**Proteins of yolk sac fluid from a day-14 equine conceptus [1-327 of 655]**

Fluid was taken from the yolk sac of a horse conceptus 14 days after ovulation, and its soluble proteins were analysed. At this stage the equine embryo is a spherical vesicle enclosed in a glycoprotein capsule, and the yolk sac dominates its volume, so this fluid reflects the conceptus's own internal environment.

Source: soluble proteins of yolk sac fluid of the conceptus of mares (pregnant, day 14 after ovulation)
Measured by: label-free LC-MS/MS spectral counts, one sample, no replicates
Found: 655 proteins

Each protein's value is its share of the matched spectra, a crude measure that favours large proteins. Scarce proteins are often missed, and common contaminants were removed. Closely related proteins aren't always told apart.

FLNB, Filamin B [A0A5F5PVA4] — 1.4%
Q28388, Uterocalin — 1.3%
KRT8, Keratin, type II cytoskeletal 8 [A0A5F5PVN6] — 1.3%
TGM3, protein-glutamine gamma-glutamyltransferase [F6YMM5] — 1.2%
HSPA8, Heat shock cognate 71 kDa protein [A2Q0Z1] — 1.1%
ACP5, Tartrate-resistant acid phosphatase type 5 [F6WFF6] — 1%
PRDX1, Peroxiredoxin-1 [F6S6J4] — 0.99%
ACTB, Actin, cytoplasmic 1 [P60708] — 0.98%
PDIA3, Protein disulfide-isomerase [A0A9L0SBW6] — 0.97%
ATP1A1, Sodium/potassium-transporting ATPase subunit alpha-1 [P18907] — 0.96%
EEF2, Elongation factor 2 [A0A3Q2IB08] — 0.86%
KRT18, Keratin 18 [A0A9L0QY80] — 0.86%
HSP90AA1, Heat shock protein HSP 90-alpha [Q9GKX7] — 0.85%
MYH9, Myosin-9 [F6X485] — 0.79%
HSPD1, 60 kDa heat shock protein, mitochondrial [A0A9L0S8L8] — 0.78%
PUDP, Pseudouridine 5'-phosphatase [F6Q1R8] — 0.76%
ENO1, phosphopyruvate hydratase [A0A3Q2IEM4] — 0.74%
FASN, Fatty acid synthase [F7DDN1] — 0.74%
P4HB, Protein disulfide-isomerase [A0A9L0RNA6] — 0.73%
EZR, Ezrin [F7BPT4] — 0.72%
IDH1, isocitrate dehydrogenase (NADP(+)) [A0A9L0TM63] — 0.71%
AKR1A1, Aldo-keto reductase family 1 member A1 [K9K2L1] — 0.71%
EEF1A1, Elongation factor 1-alpha 1 [A2Q0Z0] — 0.68%
FN1, Fibronectin [Q28377] — 0.67%
LDHA, L-lactate dehydrogenase [A0A9L0S7B8] — 0.66%
A0A3Q2L5E0, Keratin, type I cytoskeletal 19 — 0.66%
HSP90B1, Endoplasmin [A0A9L0T291] — 0.65%
A0A9L0RBQ7, Calreticulin — 0.61%
MDH2, Malate dehydrogenase [F6TYW4] — 0.61%
PDIA4, Protein disulfide-isomerase [F6WGL8] — 0.6%
GAPDH, Glyceraldehyde-3-phosphate dehydrogenase [F6YV40] — 0.58%
A0A9R1SNF5, Phosphoglycerate kinase — 0.55%
ALDOA, Fructose-bisphosphate aldolase [A0A3Q2L254] — 0.54%
TXN, Thioredoxin [O97508] — 0.54%
ATP5F1A, ATP synthase subunit alpha [F6XUJ2] — 0.54%
GM2A, GM2 activator protein [Q3S4D6] — 0.54%
UBB, Polyubiquitin-B [Q8MKD1] — 0.52%
ACO2, Aconitate hydratase, mitochondrial [A0A9L0RDF4] — 0.52%
K9K429, 78 kDa glucose-regulated protein-like protein — 0.52%
CTH, Cystathionine gamma-lyase [A0A9L0R180] — 0.52%
FABP3, Fatty acid binding protein 3 [F6Q6W4] — 0.51%
FLNA, Filamin A [F7BH02] — 0.51%
PPIA, Peptidyl-prolyl cis-trans isomerase [F6X6A6] — 0.48%
HSPA9, Stress-70 protein, mitochondrial [F7C373] — 0.47%
ANXA2, Annexin [A0A9L0RJG1] — 0.46%
ALDH7A1, Alpha-aminoadipic semialdehyde dehydrogenase [A0A9L0R3Y5] — 0.46%
PGD, 6-phosphogluconate dehydrogenase, decarboxylating [A0A9L0TPP8] — 0.45%
LRP2, Low-density lipoprotein receptor-related protein 2 [F6ZGI6] — 0.44%
HSP90AB1, Heat shock protein HSP 90-beta [Q9GKX8] — 0.42%
GOT2, Aspartate aminotransferase, mitochondrial [P08907] — 0.42%
ATP5F1B, H(+)-transporting two-sector ATPase [A0A9L0TKA3] — 0.42%
HEXB, Beta-hexosaminidase [F6VE62] — 0.41%
PKM, Pyruvate kinase [A0A3Q2I196] — 0.41%
CLTC, Clathrin heavy chain [A0A3Q2GYQ4] — 0.41%
TKT, Transketolase [A0A9L0SW60] — 0.41%
ATP1B1, Sodium/potassium-transporting ATPase subunit beta [F6PN44] — 0.39%
CFL1, Cofilin 1 [F7DXG8] — 0.38%
HNRNPA1, Heteroous nuclear ribonucleoprotein A1 [F6YZ44] — 0.37%
VNN1, Vanin 2 [A0A5F5Q314] — 0.37%
SLC25A5, ADP/ATP translocase [A0A5F5PQN7] — 0.37%
ACO1, Cytoplasmic aconitate hydratase [A0A9L0STE1] — 0.35%
CYCS, Cytochrome c [P00004] — 0.34%
CTBS, Di-N-acetylchitobiase [F6TSN2] — 0.33%
RRBP1, Ribosome-binding protein 1 [F7D6P8] — 0.33%
A0A1S6YBX5, Galectin — 0.33%
LOC100069299, adenosylhomocysteinase [A0A3Q2HUY8] — 0.32%
LDHB, L-lactate dehydrogenase [A0A3Q2LJK9] — 0.32%
A0A9L0RSJ9, Histone H4 — 0.32%
NME2, Nucleoside diphosphate kinase [A0A9L0SKQ6] — 0.32%
TUBA1A, Tubulin alpha chain [A0A3Q2GY21] — 0.32%
CNDP2, Cytosolic non-specific dipeptidase [F7B5P1] — 0.32%
GPI, Glucose-6-phosphate isomerase [A0A9L0SXU9] — 0.31%
MDH1, Malate dehydrogenase [A0A9L0S5Z4] — 0.3%
PFN1, Profilin [F6UJ33] — 0.3%
HNRNPA2B1, Heterogeneous nuclear ribonucleoproteins A2/B1 [A0A3Q2L4I4] — 0.3%
ALDH6A1, Methylmalonate-semialdehyde/malonate-semialdehyde dehydrogenase [acylating], mitochondrial [A0A3Q2KSA1] — 0.3%
FAHD2A, Fumarylacetoacetate hydrolase domain containing 2A [A0A5F5PJB5] — 0.3%
HEXA, Beta-hexosaminidase [A0A5F5PPC4] — 0.3%
TUBB2A, Tubulin beta chain [A0A9R1SR95] — 0.3%
LRPPRC, Leucine-rich PPR motif-containing protein, mitochondrial [F6YN63] — 0.28%
HK2, Hexokinase-2 [A2PYL6] — 0.28%
TPI1, Triosephosphate isomerase [F6TZS9] — 0.28%
TPM3, Nucleoporin 210 like [A0A5F5PGV6] — 0.28%
AK2, Adenylate kinase 2, mitochondrial [F6XJN4] — 0.28%
PDIA6, Protein disulfide-isomerase A6 [A0A9L0RAL3] — 0.27%
ATP5PD, ATP synthase peripheral stalk subunit d [A0A9L0TAI0] — 0.27%
A0A9L0R5P4, Adenylyl cyclase-associated protein — 0.27%
A0A9L0RWE3, Copper transport protein ATOX1 — 0.27%
DSP, Desmoplakin [F6ZV64] — 0.27%
L7MRR5, inorganic diphosphatase — 0.26%
VCP, Transitional endoplasmic reticulum ATPase [A0A3Q2HWP9] — 0.26%
NCL, Nucleolin [F6X3K0] — 0.26%
IDH2, Isocitrate dehydrogenase [A0A5F5PUT8] — 0.26%
PRDX2, Peroxiredoxin-2 [F7BFT1] — 0.25%
ERP29, Endoplasmic reticulum resident protein 29 [A0A9L0RSF5] — 0.25%
CCT8, T-complex protein 1 subunit theta [A0A9L0T8Z9] — 0.25%
HNRNPK, Heterogeneous nuclear ribonucleoprotein K [F6Q4Q1] — 0.24%
YWHAZ, Tyrosine 3-monooxygenase/tryptophan 5-monooxygenase activation protein zeta [A0A9L0SRR1] — 0.24%
YWHAB, Tyrosine 3-monooxygenase/tryptophan 5-monooxygenase activation protein beta [A0A9L0RLM0] — 0.24%
RPL7, Large ribosomal subunit protein uL30 [A0A3Q2IA43] — 0.24%
STIP1, Stress-induced-phosphoprotein 1 [F7E1X2] — 0.24%
NHERF1, Na(+)/H(+) exchange regulatory cofactor NHE-RF [F7C1X7] — 0.24%
CYP19A1, Aromatase [O46512] — 0.24%
CS, Citrate synthase [F6XMS1] — 0.22%
A0A9L0R1T4, Cystatin domain-containing protein — 0.22%
CCT5, T-complex protein 1 subunit epsilon [F6UH83] — 0.22%
GDI2, Rab GDP dissociation inhibitor [A0A9L0TG45] — 0.22%
AP2B1, AP complex subunit beta [F6YFQ3] — 0.21%
PAPSS2, 3'-phosphoadenosine 5'-phosphosulfate synthase 2 [A0A3Q2HJZ9] — 0.21%
CKMT1B, Creatine kinase U-type, mitochondrial [A0A9L0RPV2] — 0.21%
SCPEP1, Carboxypeptidase [F7ACF3] — 0.21%
SUCLG2, Succinate--CoA ligase [A0A9L0T0C5] — 0.21%
SLC25A3, Solute carrier family 25 member 3 [F7D0U2] — 0.21%
ATP6V1A, V-type proton ATPase catalytic subunit A [F6YBT5] — 0.21%
A0A9L0RVT4, CN hydrolase domain-containing protein — 0.21%
HMGCS1, Hydroxymethylglutaryl-CoA synthase [A0A9L0R3B1] — 0.21%
CTSZ, Cathepsin Z [A0A9L0SA27] — 0.2%
VDAC1, Non-selective voltage-gated ion channel VDAC1 [A0A9L0RQ54] — 0.2%
A0A9L0TGT9, Peroxiredoxin-5 — 0.2%
ALDH9A1, 4-trimethylaminobutyraldehyde dehydrogenase [A0A5F5PK95] — 0.2%
ACADM, Medium-chain specific acyl-CoA dehydrogenase, mitochondrial [A0A3Q2HVF7] — 0.19%
A0A5F5PMY8, Lipocalin/cytosolic fatty-acid binding domain-containing protein — 0.19%
H2BC17, Histone H2B [A0A9L0RUR7] — 0.19%
GLOD4, Glyoxalase domain-containing protein 4 [K9KCF1] — 0.19%
HNRNPD, Heterogeneous nuclear ribonucleoprotein D0 [F6Z0C6] — 0.19%
PDHB, Pyruvate dehydrogenase E1 component subunit beta [A0A9L0THY9] — 0.19%
TCP1, T-complex protein 1 subunit alpha [A0A3Q2HLJ5] — 0.19%
PABPC1, Polyadenylate-binding protein [A0A3Q2I1M9] — 0.18%
TXNRD1, Thioredoxin reductase 1, cytoplasmic [A0A9L0S254] — 0.18%
RPS3, Small ribosomal subunit protein uS3 [F7BA94] — 0.18%
CCT4, T-complex protein 1 subunit delta [F6Z6Q7] — 0.18%
EEF1B2, Eukaryotic translation elongation factor 1 beta 2 [F6X756] — 0.18%
PYGL, Alpha-1,4 glucan phosphorylase [A0A9L0TSV9] — 0.18%
MANBA, Beta-mannosidase [A0A9L0TSA5] — 0.18%
CLIC1, Chloride intracellular channel protein 1 [F6ZHQ5] — 0.18%
CTSD, Cathepsin D [A0A9L0TJA6] — 0.18%
K9K2M3, Non-selective voltage-gated ion channel VDAC2 — 0.18%
GLB1, Beta-galactosidase [A0A3Q2ID54] — 0.17%
SCGB1A1, Uteroglobin [Q8MKG2] — 0.17%
FH, Fumarate hydratase, mitochondrial [A0A9L0TAV2] — 0.17%
NPM1, Nucleophosmin [F6X9D3] — 0.17%
H3-3B, Histone H3 [A0A9R1SHG0] — 0.17%
SERPINB11, Serpin B7 [F6YAV2] — 0.17%
IFI30, Gamma-interferon-inducible lysosomal thiol reductase [F7BN14] — 0.17%
KRT7, Keratin, type II cytoskeletal 7 [A0A5F5Q155] — 0.17%
ETFB, Electron transfer flavoprotein subunit beta [A0A9L0R4M4] — 0.17%
PDCD6IP, Programmed cell death 6-interacting protein [A0A3Q2HWB5] — 0.17%
GLUD1, Glutamate dehydrogenase 1, mitochondrial [A0A9L0TIU4] — 0.17%
WDR1, WD repeat-containing protein 1 [F6Z8W0] — 0.17%
PLA2G2A, Phospholipase A2 [A0A9L0RFD9] — 0.17%
PGAM1, Phosphoglycerate mutase [F7DQS6] — 0.15%
LCN2, Lipocalin 2 [A0A9L0SLH9] — 0.15%
HSPE1, 10 kDa heat shock protein, mitochondrial [A0A9L0SWR6] — 0.15%
COX5A, Cytochrome c oxidase subunit 5A, mitochondrial [A0A5F5Q0G4] — 0.15%
GFPT1, glutamine--fructose-6-phosphate transaminase (isomerizing) [A0A9L0SRQ5] — 0.15%
RPN1, Dolichyl-diphosphooligosaccharide--protein glycosyltransferase subunit 1 [A0A3Q2HGV6] — 0.15%
RAN, GTP-binding nuclear protein Ran [A0A3Q2HC57] — 0.15%
RPL5, Large ribosomal subunit protein uL18 [A0A5K1VP18] — 0.15%
SFN, Palmitoyltransferase [F7CIM1] — 0.15%
RPL3, Large ribosomal subunit protein uL3 [F6UUX5] — 0.15%
ACTN4, F-actin cross-linking protein [A0A3Q2I5S8] — 0.14%
CTSL, Cathepsin L [F7BZ41] — 0.14%
A0A9L0T3L1, 60S ribosomal protein L6 — 0.14%
CA2, Carbonic anhydrase [F6YS25] — 0.14%
CCT6A, Chaperonin containing TCP1 subunit 6A [F7CG77] — 0.14%
COPA, Coatomer subunit alpha [A0A3Q2HWW0] — 0.14%
RAB11A, small monomeric GTPase [K9KCI9] — 0.14%
LOC100146156, Cystathionine beta-synthase [A0A9R8NCK6] — 0.14%
SPTAN1, Spectrin alpha chain, non-erythrocytic 1 [A0A3Q2LB26] — 0.14%
HNRNPH1, Heteroous nuclear ribonucleoprotein H1 [F7C113] — 0.14%
CCT7, T-complex protein 1 subunit eta [A0A9L0R3C5] — 0.14%
GSN, Gelsolin [Q28372] — 0.14%
PRDX6, Peroxiredoxin-6 [F7AXI9] — 0.14%
COX4I1, Cytochrome c oxidase subunit 4 isoform 1, mitochondrial [F6ZKC8] — 0.14%
HADH, Hydroxyacyl-coenzyme A dehydrogenase, mitochondrial [A0A9L0SG04] — 0.13%
SCP2, Sterol carrier protein 2 [A0A9L0RZ58] — 0.13%
RPS2, Small ribosomal subunit protein uS5 [A0A5F5Q172] — 0.13%
PLS1, Plastin 1 [F7C0E6] — 0.13%
UGP2, UTP--glucose-1-phosphate uridylyltransferase [A0A9L0SRU3] — 0.13%
EIF4A1, RNA helicase [F6XTN1] — 0.13%
CTSV, Cathepsin V [A0A3Q2H4E7] — 0.13%
NAGA, Alpha-galactosidase [A0A3Q2HXM5] — 0.13%
SORD, Sorbitol dehydrogenase [A0A9L0SY64] — 0.13%
H1-4, H1.4 linker histone, cluster member [A0A3Q2GXE1] — 0.13%
AHNAK, AHNAK nucleoprotein [A0A3Q2HJF2] — 0.13%
TALDO1, Transaldolase [A0A5F5PF23] — 0.13%
F6XA04, 14-3-3 protein epsilon — 0.13%
CTSA, Carboxypeptidase [F6QJ78] — 0.13%
ACAT1, Acetyl-CoA acetyltransferase, mitochondrial [F7CE45] — 0.13%
HNRNPA3, Heterogeneous nuclear ribonucleoprotein A3 [A0A9L0SG96] — 0.13%
HADHA, Trifunctional enzyme subunit alpha, mitochondrial [F6TVY8] — 0.13%
PHB1, Prohibitin [A0A3Q2H5B0] — 0.13%
LCP1, Lymphocyte cytosolic protein 1 [A0A5F5Q0H5] — 0.13%
ASS1, Argininosuccinate synthase [A0A9L0RIU2] — 0.13%
GOT1, Aspartate aminotransferase, cytoplasmic [P08906] — 0.13%
PGM1, Phosphoglucomutase-1 [F6X8Q2] — 0.13%
UBA1, Ubiquitin-like modifier-activating enzyme 1 [A0A9L0SGW6] — 0.13%
RPS3A, Small ribosomal subunit protein eS1 [F6Z1Z7] — 0.13%
IQGAP1, Ras GTPase-activating-like protein IQGAP1 [A0A3Q2HXB2] — 0.13%
FABP5, Fatty acid binding protein 5 [F6RGN2] — 0.13%
TXNDC17, Thioredoxin domain-containing protein 17 [A0A9L0RY71] — 0.13%
A0A9L0SR64, Glutathione S-transferase — 0.12%
OGDH, 2-oxoglutarate dehydrogenase complex component E1 [F6WSE2] — 0.12%
CDC42, Cell division control protein 42 homolog [A0A9L0SM89] — 0.12%
NME1, Nucleoside diphosphate kinase [A0A9L0RRS1] — 0.12%
TRAP1, Heat shock protein 75 kDa, mitochondrial [A0A9L0RFV7] — 0.12%
DLD, Dihydrolipoyl dehydrogenase [F6U3F1] — 0.12%
SYNCRIP, Synaptotagmin binding cytoplasmic RNA interacting protein [A0A3Q2H857] — 0.12%
IMMT, MICOS complex subunit MIC60 [F6R6Y0] — 0.12%
RPS4X, 40S ribosomal protein S4 [F7DFM3] — 0.12%
EEF1D, Elongation factor 1-delta [A0A9L0TU59] — 0.12%
ADK, Adenosine kinase [A0A9L0RCJ9] — 0.12%
RPS8, 40S ribosomal protein S8 [F7DW15] — 0.12%
PITPNA, Phosphatidylinositol transfer protein alpha isoform [A0A9L0R7J4] — 0.12%
ETFA, Electron transfer flavoprotein subunit alpha [A0A5F5PT04] — 0.12%
RPS13, Small ribosomal subunit protein uS15 [A0A9L0SKH3] — 0.12%
RAB1A, small monomeric GTPase [A0A3Q2KRL5] — 0.12%
ARHGDIA, Rho GDP-dissociation inhibitor 1 [F6W039] — 0.12%
PPIB, Peptidyl-prolyl cis-trans isomerase B [F6X2E1] — 0.12%
A0A3Q2H1Y2, RNA-binding protein FUS — 0.12%
SND1, Staphylococcal nuclease domain-containing protein [F6PZ47] — 0.12%
HSPB1, Heat shock protein beta-1 [A0A3Q2GTN6] — 0.12%
EEF1G, Elongation factor 1-gamma [A2Q127] — 0.12%
ATP6V1E1, ATPase H+ transporting V1 subunit E1 [A0A9L0T6P7] — 0.11%
GNS, N-acetylglucosamine-6-sulfatase [A0A3Q2I189] — 0.11%
GLRX, Glutaredoxin-1 [A0A5F5PPQ9] — 0.11%
ANXA5, Annexin [A0A3Q2I5B6] — 0.11%
YARS1, Tyrosine--tRNA ligase [F6S9J8] — 0.11%
LOC100630794, Metallothionein [F7DM22] — 0.11%
ST13, ST13 Hsp70 interacting protein [F6W9B1] — 0.11%
RPL4, Large ribosomal subunit protein uL4 [F6VX41] — 0.11%
CLTA, Clathrin light chain [A0A5F5PEW2] — 0.11%
HNRNPM, Heterogeneous nuclear ribonucleoprotein M [A0A9L0T5R9] — 0.11%
CMPK1, UMP-CMP kinase [A0A9L0RTE5] — 0.11%
FKBP4, peptidylprolyl isomerase [A0A3Q2HX27] — 0.11%
CCT3, T-complex protein 1 subunit gamma [F6V3D5] — 0.11%
HNRNPC, Heteroous nuclear ribonucleoprotein C [F6SNV2] — 0.11%
TPT1, Translationally-controlled tumor protein [A0A5F5Q2I3] — 0.11%
ME1, Malic enzyme [A0A3Q2LP79] — 0.11%
SSB, La ribonucleoprotein [A0A9L0S4G1] — 0.11%
PSMA1, Proteasome subunit alpha type [F6WZW6] — 0.11%
ALB, Albumin [P35747] — 0.11%
MYL6, Myosin light polypeptide 6 [A0A3Q2LC54] — 0.11%
MANF, Mesencephalic astrocyte derived neurotrophic factor [F6U999] — 0.11%
NANS, N-acetylneuraminate-9-phosphate synthase [F6YM24] — 0.11%
RPS21, Small ribosomal subunit protein eS21 [A0A3Q2LKV4] — 0.11%
DHFR, Dihydrofolate reductase [F6PUB9] — 0.11%
EHD1, EH domain-containing protein 1 [F6U2W9] — 0.11%
LRRC59, Leucine-rich repeat-containing protein 59 [F6QIV1] — 0.094%
PRDX3, Thioredoxin-dependent peroxide reductase, mitochondrial [F6Z7J2] — 0.094%
RPS9, Small ribosomal subunit protein uS4 [A0A9L0RA62] — 0.094%
UCHL1, Ubiquitin carboxyl-terminal hydrolase isozyme L1 [Q9GM50] — 0.094%
TRIM28, Transcription intermediary factor 1-beta [A0A3Q2I129] — 0.094%
C1QBP, Complement component 1 Q subcomponent-binding protein, mitochondrial [F7AJM6] — 0.094%
HADHB, Trifunctional enzyme subunit beta, mitochondrial [A0A9L0RW11] — 0.094%
HMGB1, High mobility group protein B1 [Q08IE6] — 0.094%
VCL, Vinculin [A0A9L0RX02] — 0.094%
LOC100147151, Amine oxidase [F7CWC8] — 0.094%
MTAP, S-methyl-5'-thioadenosine phosphorylase [F7C819] — 0.094%
CKAP4, Cytoskeleton associated protein 4 [F6VUR4] — 0.094%
RAB7A, Ras-related protein Rab-7a [A0A9L0SM62] — 0.094%
ECHDC1, Ethylmalonyl-CoA decarboxylase [A0A3Q2ICQ1] — 0.094%
OAT, Ornithine aminotransferase [A0A3Q2LQ87] — 0.094%
MTHFD1, C-1-tetrahydrofolate synthase, cytoplasmic [A0A9L0SVF2] — 0.094%
ARSK, Arylsulfatase K [F6PQA7] — 0.094%
HNRNPF, Heteroous nuclear ribonucleoprotein F [F6X7G5] — 0.094%
CLIC4, Chloride intracellular channel protein [A0A3Q2H514] — 0.094%
A0A9R1SD87, 60S acidic ribosomal protein P0 — 0.094%
DLAT, Acetyltransferase component of pyruvate dehydrogenase complex [A0A9L0TBB9] — 0.094%
CTSS, Cathepsin S [F6VUW2] — 0.094%
EIF5A, Eukaryotic translation initiation factor 5A [A0A9L0TMN4] — 0.094%
GLRX3, Glutaredoxin 3 [A0A9L0TUL0] — 0.094%
LOC100069318, Glutathione S-transferase [A0A9L0RCJ2] — 0.094%
LOC102148236, Uncharacterized protein [A0A9L0RG39] — 0.094%
GALK1, Galactokinase 1 [F7DHW2] — 0.094%
ATIC, Bifunctional purine biosynthesis protein ATIC [F7C555] — 0.094%
ATP5IF1, ATPase inhibitor, mitochondrial [F6ZXT0] — 0.094%
AGA, N(4)-(Beta-N-acetylglucosaminyl)-L-asparaginase [A0A5F5PLI4] — 0.094%
ASNS, Asparagine synthetase [glutamine-hydrolyzing] [A0A3Q2GZL7] — 0.094%
EPRS1, Bifunctional glutamate/proline--tRNA ligase [A0A3Q2LSB2] — 0.094%
CTSB, Cathepsin B [A0A3Q2LB56] — 0.094%
PTBP1, Polypyrimidine tract-binding protein 1 [A0A9L0S312] — 0.094%
SDHB, Succinate dehydrogenase [ubiquinone] iron-sulfur subunit, mitochondrial [A0A9L0SBP9] — 0.083%
STRAP, Serine-threonine kinase receptor-associated protein [F6T5Q6] — 0.083%
PCBD1, Pterin-4-alpha-carbinolamine dehydratase [A0A9L0SNJ1] — 0.083%
YWHAQ, 14-3-3 protein theta [A0A9L0TKC7] — 0.083%
SEPTIN7, Septin [A0A9L0TQH4] — 0.083%
NUCB2, Nucleobindin 2 [A0A9L0TMZ6] — 0.083%
RHOA, Ras homolog family member A [A0A3Q2HPM2] — 0.083%
PEBP1, Phosphatidylethanolamine-binding protein 1 [A0A9L0SYJ1] — 0.083%
PPT1, Palmitoyl-protein thioesterase 1 [A0A3Q2HPS3] — 0.083%
AIFM1, Apoptosis-inducing factor 1, mitochondrial [F6WXF6] — 0.083%
RPS7, 40S ribosomal protein S7 [F7DBJ7] — 0.083%
K9K3M7, Mitochondrial succinyl-CoA ligase (GDP-forming) subunit alpha-like protein — 0.083%
IDI1, isopentenyl-diphosphate Delta-isomerase [F6S2D0] — 0.083%
GART, Trifunctional purine biosynthetic protein adenosine-3 [F6UW37] — 0.083%
TARS1, threonine--tRNA ligase [A0A9L0SZP2] — 0.083%
H1-5, H1.5 linker histone, cluster member [A0A9L0T952] — 0.083%
TXN2, Thioredoxin, mitochondrial [A0A3Q2KVW9] — 0.083%
PTGS2, Prostaglandin G/H synthase 2 [O19183] — 0.083%
RPL28, Large ribosomal subunit protein eL28 [A0A9L0RPN6] — 0.083%
KPNB1, Importin subunit beta-1 [A0A9L0RDY1] — 0.083%
SFPQ, Splicing factor proline and glutamine rich [A0A3Q2H6E4] — 0.083%
A0A9L0TRU3, Coactosin-like protein — 0.083%
HNRNPU, Heterogeneous nuclear ribonucleoprotein U [A0A9L0RMH2] — 0.083%
AKR1B1, Aldo-keto reductase family 1 member B1 [A0A3Q2HCD2] — 0.083%
NONO, Non-POU domain-containing octamer-binding protein [F6UBF6] — 0.083%
CAPZA1, F-actin-capping protein subunit alpha [F6WWW7] — 0.083%
DAB2, DAB adaptor protein 2 [A0A9L0RRQ4] — 0.083%
ECHS1, Enoyl-CoA hydratase, mitochondrial [A0A9L0TSX4] — 0.083%
BANF1, Barrier-to-autointegration factor [F6YEV8] — 0.083%
ACTN1, Actinin alpha 1 [A0A3Q2I0A5] — 0.083%
HSPA4, Heat shock 70 kDa protein 4 [F6YZJ4] — 0.083%
DYNC1H1, Cytoplasmic dynein 1 heavy chain 1 [A0A9L0TRH1] — 0.083%
S100A10, Protein S100-A10 [F7BKY7] — 0.083%
K9K1Z6, E2 ubiquitin-conjugating enzyme — 0.083%
LOC111767493, UV excision repair protein RAD23 [A0A9L0TKK1] — 0.083%
TUFM, Elongation factor Tu [F7E244] — 0.083%
ATP1B3, Sodium/potassium-transporting ATPase subunit beta-3 [A0A9L0T1L3] — 0.083%
RPS6, 40S ribosomal protein S6 [F6V9Q3] — 0.083%
ANP32A, Acidic leucine-rich nuclear phosphoprotein 32 family member [A0A3Q2HNB9] — 0.083%
PYGB, Alpha-1,4 glucan phosphorylase [F6ZD04] — 0.083%
ACTR2, Actin-related protein 2 [F6WM79] — 0.083%
ATP5F1C, ATP synthase subunit gamma [A0A3Q2HP00] — 0.083%
RPS19, Ribosomal protein S19 [A0A5F5PLG3] — 0.083%
A0A9L0SKS8, ATP synthase F(0) complex subunit g, mitochondrial — 0.083%
SHMT1, Serine hydroxymethyltransferase [A0A9L0TGS9] — 0.083%

Intracellular proteins dominate, including filamin B, the simple-epithelium keratins 8, 18 and 19, chaperones, protein disulfide-isomerases and glycolytic enzymes, which points to substantial material from conceptus cells rather than a purely secreted fluid. Uterocalin, a protein secreted by the maternal endometrium, ranks near the top, and the endocytic receptor LRP2 (megalin) is also detected. Values are each protein's share of the sample's total spectral counts, not absolute amounts.